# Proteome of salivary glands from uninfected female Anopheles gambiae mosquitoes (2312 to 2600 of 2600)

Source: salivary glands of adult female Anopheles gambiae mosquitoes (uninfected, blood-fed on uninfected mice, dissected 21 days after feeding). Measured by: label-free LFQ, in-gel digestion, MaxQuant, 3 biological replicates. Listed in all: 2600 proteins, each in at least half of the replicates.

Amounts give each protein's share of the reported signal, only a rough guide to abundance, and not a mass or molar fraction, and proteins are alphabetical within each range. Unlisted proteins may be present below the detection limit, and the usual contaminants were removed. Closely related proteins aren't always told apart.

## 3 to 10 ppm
  AGAP000095 (anoctamin 5)
  AGAP000116 (Rab11 family-interacting protein 1/2/5)
  AGAP000269 (ubiquitin carboxyl-terminal hydrolase 30)
  AGAP000271 (unspecified product)
  AGAP000343 (vacuolar protein sorting 50)
  AGAP000405 (sphingomyelin phosphodiesterase 4)
  AGAP000428 (unspecified product)
  AGAP000440 (ATP-binding cassette transporter (ABC transporter) family D member 2)
  AGAP000453 (unspecified product)
  AGAP000479 (pre-rRNA-processing protein IPI3)
  AGAP000585 (unspecified product)
  AGAP000631 (integrator complex subunit 6)
  AGAP000660 (unspecified product)
  AGAP000747 (mitogen-activated protein kinase kinase kinase 5)
  AGAP000783 (unspecified product)
  AGAP000899 (unspecified product)
  AGAP000908 (dynactin 4)
  AGAP000939 (platelet-activating factor acetylhydrolase IB subunit beta/gamma)
  AGAP001036 (G protein beta subunit-like)
  AGAP001090 (Breast carcinoma amplified sequence 3)
  AGAP001109 (protein-tyrosine phosphatase)
  AGAP001209 (ubiquitin carboxyl-terminal hydrolase 6/32)
  AGAP001234 (Activating signal cointegrator 1 complex subunit 3)
  AGAP001427 (unspecified product)
  AGAP001518 (unspecified product)
  AGAP001559 (RNA polymerase-associated protein CTR9)
  AGAP001563 (glycerol kinase)
  AGAP001694 (exocyst complex component 4)
  AGAP001704 (isopentenyl-diphosphate delta-isomerase)
  AGAP001733 (exocyst complex component 2)
  AGAP001744 (cytochrome c oxidase assembly protein subunit 15)
  AGAP001777 (ATP-binding cassette transporter (ABC transporter) family C member 1)
  AGAP001786 (unspecified product)
  AGAP001818 (homeobox prox 1)
  AGAP001872 (U3 small nucleolar RNA-associated protein 19)
  AGAP001943 (unspecified product)
  AGAP001944 (F-box and WD-40 domain protein 1/11)
  AGAP002018 (histone-lysine N-methyltransferase setd3)
  AGAP002071 (ATP-binding cassette transporter (ABC transporter) family D member 1)
  AGAP002142 (unspecified product)
  AGAP002167 (protein LSM12 homolog)
  AGAP002287 (protein O-GlcNAcase / histone acetyltransferase)
  AGAP002354 (EVI5-like protein)
  AGAP002383 (methionyl-tRNA synthetase)
  AGAP002598 (unspecified product)
  AGAP002651 (inhibitor of apoptosis 6)
  AGAP002665 (vacuolar protein sorting 11)
  AGAP002692 (unspecified product)
  AGAP002758 (E3 ubiquitin-protein ligase RNF115/126)
  AGAP002788 (MICOS complex subunit)
  AGAP002901 (Protein unc-50 homolog)
  AGAP002923 (bystin)
  AGAP002956 (splicing factor U2AF 35 kDa subunit)
  AGAP002960 (U3 small nucleolar RNA-associated protein 3)
  AGAP003041 (unspecified product)
  AGAP003064 (cysteine and histidine-rich domain-containing protein)
  AGAP003085 (splicing factor 3A)
  AGAP003121 (phosphatidylinositol 4-kinase type 2)
  AGAP003202 (thousand and one amino acid protein kinase)
  AGAP003203 (vacuolar protein sorting-associated protein 33A)
  AGAP003236 (unspecified product)
  AGAP003389 (unspecified product)
  AGAP003423 (endoplasmic reticulum metallopeptidase 1)
  AGAP003489 (vacuolar protein sorting 13B)
  AGAP003519 (ankyrin repeat domain-containing protein 17)
  AGAP003601 (alpha-1,2-mannosyltransferase)
  AGAP003633 (unspecified product)
  AGAP003666 (E3 ubiquitin-protein ligase RNF139)
  AGAP003806 (pseudouridine-5-phosphate glycosidase)
  AGAP003821 (ubiquitin carboxyl-terminal hydrolase 20/33)
  AGAP003904 (AIF-like mitochondrial oxidoreductase (Nfrl))
  AGAP004176 (serine/threonine-protein kinase/endoribonuclease IRE1)
  AGAP004207 (exocyst complex component 8)
  AGAP004332 (Macrophage erythroblast attacher)
  AGAP004412 (diphthine synthase)
  AGAP004558 (nucleoporin NDC1)
  AGAP004585 (Translin-associated factor X)
  AGAP004586 (ADP-ribosylation factor related protein 1)
  AGAP004626 (unspecified product)
  AGAP004631 (unspecified product)
  AGAP004745 (transcription elongation regulator 1)
  AGAP004937 (unspecified product)
  AGAP004978 (prophenoloxidase 9)
  AGAP005063 (RAN binding protein 9)
  AGAP005120 (unspecified product)
  AGAP005161 (polynucleotide 5-hydroxyl-kinase GRC3/NOL9)
  AGAP005173 (Px serine/threonine kinase)
  AGAP005209 (Uridine kinase)
  AGAP005262 (unspecified product)
  AGAP005267 (ADP-ribosylation factor-like protein 2)
  AGAP005351 (DEAD box polypeptide 5)
  AGAP005364 (protein BAT5)
  AGAP005460 (phosphopantetheine adenylyltransferase / dephospho-CoA kinase)
  AGAP005510 (oxysterol binding protein-like 9)
  AGAP005515 (Fatty acyl-CoA reductase)
  AGAP005560 (microspherule protein 1)
  AGAP005639 (ATP-binding cassette transporter (ABC transporter) family B member 2)
  AGAP005871 (ribosome biogenesis protein BMS1)
  AGAP006022 (unspecified product)
  AGAP006125 (Density-regulated protein)
  AGAP006346 (protein spinster homolog 2)
  AGAP006358 (unspecified product)
  AGAP006623 (vacuolar protein sorting 53)
  AGAP006624 (valyl-tRNA synthetase)
  AGAP006665 (unspecified product)
  AGAP006941 (ATP-dependent RNA helicase DDX51/DBP6)
  AGAP006997 (alanyl-tRNA synthetase, mitochondrial)
  AGAP007019 (strumpellin)
  AGAP007106 (ubiquitin carboxyl-terminal hydrolase 47)
  AGAP007143 (unspecified product)
  AGAP007145 (unspecified product)
  AGAP007576 (unspecified product)
  AGAP007578 (vacuolar protein sorting 8)
  AGAP007605 (unspecified product)
  AGAP007636 (phosphatidate phosphatase LPIN)
  AGAP007705 (tRNA acetyltransferase TAN1)
  AGAP007710 (mucolipin)
  AGAP007712 (A-kinase anchor protein 13)
  AGAP007802 (unspecified product)
  AGAP007808 (RRM domain-containing protein)
  AGAP007833 (unspecified product)
  AGAP007894 (translation elongation factor G)
  AGAP007911 (unspecified product)
  AGAP007968 (cysteine-rich with EGF-like domain protein 2)
  AGAP007983 (Lunapark)
  AGAP007984 (missing oocyte, meiosis regulator homolog (Drosophila))
  AGAP007998 (mitochondrial Rho GTPase 2)
  AGAP008047 (Integrator complex subunit 1)
  AGAP008096 (Sphingomyelin phosphodiesterase)
  AGAP008105 (cullin 3)
  AGAP008130 (Menin)
  AGAP008160 (myb proto-oncogene protein)
  AGAP008165 (cellular retinaldehyde binding protein)
  AGAP008369 (unspecified product)
  AGAP008392 (hsp70-interacting protein)
  AGAP008473 (unspecified product)
  AGAP008488 (unspecified product)
  AGAP008584 (lysosomal alpha-mannosidase)
  AGAP008598 (COP9 signalosome complex subunit)
  AGAP008639 (unspecified product)
  AGAP008670 (unspecified product)
  AGAP008810 (unspecified product)
  AGAP008900 (facilitated trehalose transporter Tret1-2 homolog)
  AGAP008965 (maltase)
  AGAP009013 (methionyl aminopeptidase)
  AGAP009044 (fidipidine)
  AGAP009079 (2,5-phosphodiesterase 12)
  AGAP009115 (phosphatidylinositol phospholipase C, beta)
  AGAP009171 (tRNA-dihydrouridine synthase 3)
  AGAP009174 (vacuolar protein sorting 41 homolog)
  AGAP009180 (protein son of sevenless)
  AGAP009234 (elongation factor Ts, mitochondrial)
  AGAP009290 (cohesin loading factor subunit SCC2)
  AGAP009468 (ATP-binding cassette transporter (ABC transporter) family G member 17)
  AGAP009511 (E3 ubiquitin-protein ligase HECTD1)
  AGAP009524 (SFT2 domain-containing protein 3)
  AGAP009633 (3-oxoacyl-(acyl-carrier protein) reductase fabG2)
  AGAP009780 (unspecified product)
  AGAP009931 (vacuolar fusion protein MON1 homolog A)
  AGAP009968 (Brix domain-containing protein)
  AGAP009975 (protein-tyrosine phosphatase)
  AGAP009988 (39S ribosomal protein L10, mitochondrial)
  AGAP010152 (gem associated protein 5)
  AGAP010261 (unspecified product)
  AGAP010308 (nucleolar complex protein 3)
  AGAP010320 (unspecified product)
  AGAP010370 (solute carrier family 17 (anion/sugar transporter), member 5)
  AGAP010463 (myo-inositol-1(or 4)-monophosphatase)
  AGAP010723 (unspecified product)
  AGAP010939 (autophagy related gene)
  AGAP011036 (unspecified product)
  AGAP011165 (Prefoldin subunit 3)
  AGAP011199 (Strawberry notch)
  AGAP011205 (unspecified product)
  AGAP011340 (Cleavage and polyadenylation specificity factor subunit 1)
  AGAP011384 (unspecified product)
  AGAP011488 (conserved oligomeric Golgi complex subunit 8)
  AGAP011533 (tetratricopeptide repeat protein 15)
  AGAP011586 (Protein-tyrosine phosphatase)
  AGAP011830 (myo-inositol-1-phosphate synthase)
  AGAP011888 (exportin-5)
  AGAP012004 (unspecified product)
  AGAP012044 (tetratricopeptide repeat protein 4)
  AGAP012096 (phenylalanyl-tRNA synthetase alpha chain)
  AGAP012295 (cytochrome P450)
  AGAP012362 (nuclear pore complex protein Nup85)
  AGAP012363 (unspecified product)
  AGAP012408 (tRNA (uracil-5-)-methyltransferase)
  AGAP013170 (unspecified product)
  AGAP013266 (eukaryotic translation initiation factor 2-alpha kinase 3)
  AGAP013341 (unspecified product)
  AGAP013463 (unspecified product)
  AGAP028064 (Leucine-rich immune protein (TM))
  AGAP029102 (unspecified product)
  AGAP029185 (unspecified product)
  AGAP029533 (unspecified product)
  AGAP029577 (unspecified product)
  AGAP029655 (unspecified product)
  AGAP029670 (unspecified product)
  AGAP029767 (unspecified product)
  AGAP029898 (unspecified product)
  DCTN2-p50 (Dynactin subunit 2)
  psidin (Phagocyte signaling-impaired protein)

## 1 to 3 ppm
  AGAP000011 (Branched-chain-amino-acid aminotransferase)
  AGAP000124 (inositol polyphosphate-4-phosphatase)
  AGAP000332 (protein virilizer)
  AGAP000368 (PI-3-kinase-related kinase SMG-1)
  AGAP000387 (UDP-N-acetylglucosamine transporter)
  AGAP000483 (Inositol polyphosphate-5-phosphatase F)
  AGAP000602 (vacuolar protein sorting 15)
  AGAP000676 (unspecified product)
  AGAP000684 (unspecified product)
  AGAP000894 (unspecified product)
  AGAP000960 (STAM-binding protein)
  AGAP000998 (insulin-like growth factor 2 receptor)
  AGAP000999 (TOLL-like receptor 5A)
  AGAP001046 (Abl interactor 2)
  AGAP001271 (unspecified product)
  AGAP001471 (3-phosphoinositide dependent protein kinase-1)
  AGAP001643 (unspecified product)
  AGAP001715 (enoyl-CoA hydratase echA5)
  AGAP002193 (nuclear RNA export factor 1/2)
  AGAP002268 (unspecified product)
  AGAP002335 (nucleolysin TIA-1/TIAR)
  AGAP002687 (ATP-dependent RNA helicase DHX37/DHR1)
  AGAP002715 (unspecified product)
  AGAP002717 (ATP-binding cassette transporter (ABC transporter) family B member 5)
  AGAP003033 (integrator complex subunit 2)
  AGAP003681 (huntingtin)
  AGAP004020 (alpha-mannosidase II)
  AGAP004261 (cryptochrome 2)
  AGAP004423 (unspecified product)
  AGAP004612 (phosphotransferase LOC123688)
  AGAP004820 (RNA 3-terminal phosphate cyclase)
  AGAP004841 (unspecified product)
  AGAP004935 (unspecified product)
  AGAP005033 (U3 small nucleolar RNA-associated protein 20)
  AGAP005249 (multiple RNA-binding domain-containing protein 1)
  AGAP005343 (unspecified product)
  AGAP005533 (unspecified product)
  AGAP005541 (protein Jumonji)
  AGAP005551 (unspecified product)
  AGAP005583 (phosphoinositide-3-kinase, regulatory subunit)
  AGAP005619 (unspecified product)
  AGAP005716 (Class B Scavenger Receptor (CD36 domain))
  AGAP005731 (transcription initiation factor TFIID subunit 2)
  AGAP006046 (mediator of RNA polymerase II transcription subunit 23)
  AGAP006092 (U3 small nucleolar RNA-associated protein 4)
  AGAP007010 (unspecified product)
  AGAP007212 (ATP-dependent RNA helicase DHX8/PRP22)
  AGAP007395 (DIS3-like exonuclease 2)
  AGAP007399 (polyA-specific ribonuclease)
  AGAP007542 (vacuolar protein sorting-associated protein VTA1)
  AGAP007763 (unspecified product)
  AGAP008064 (Uroporphyrinogen-III synthase)
  AGAP008435 (transient receptor potential cation channel subfamily C, invertebrate)
  AGAP008528 (pre-mRNA-splicing factor ATP-dependent RNA helicase PRP16)
  AGAP008535 (unspecified product)
  AGAP008646 (cGMP-specific 3,5-cyclic phosphodiesterase)
  AGAP008711 (solute carrier organic anion transporter family, member 3A)
  AGAP008819 (putative epidermal growth factor receptor)
  AGAP009034 (Doublecortin and CaM kinase-like 1)
  AGAP009048 (protein arginine N-methyltransferase 5)
  AGAP010090 (receptor-type tyrosine-protein phosphatase F)
  AGAP010389 (Prestin)
  AGAP010580 (unspecified product)
  AGAP010670 (unspecified product)
  AGAP010693 (periodic tryptophan protein 2)
  AGAP011030 (microtubule-associated serine/threonine kinase)
  AGAP011080 (hydroxymethylbilane synthase)
  AGAP011145 (ATP-dependent RNA helicase DDX56/DBP9)
  AGAP011393 (integrator complex subunit 7)
  AGAP011440 (nucleolar protein 9)
  AGAP011801 (coiled-coil domain-containing protein 22 homolog)
  AGAP012236 (unspecified product)
  AGAP012358 (ATP-dependent RNA helicase DDX52/ROK1)
  AGAP012958 (unspecified product)
  AGAP013386 (DNA polymerase zeta)
  AGAP029048 (Electroneutral potassium-chloride cotransporter 1)
  AGAP029512 (unspecified product)
  AGAP029513 (unspecified product)
  AGAP029605 (unspecified product)
  AGAP029936 (SAM_MT_RSMB_NOP domain-containing protein)
  hook (Protein hook)

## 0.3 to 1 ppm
  AGAP000659 (unspecified product)
  AGAP003967 (DNA-dependent protein kinase catalytic subunit)
  AGAP004866 (unspecified product)
  AGAP005472 (unspecified product)
  AGAP010626 (PAB-dependent poly(A)-specific ribonuclease subunit 2)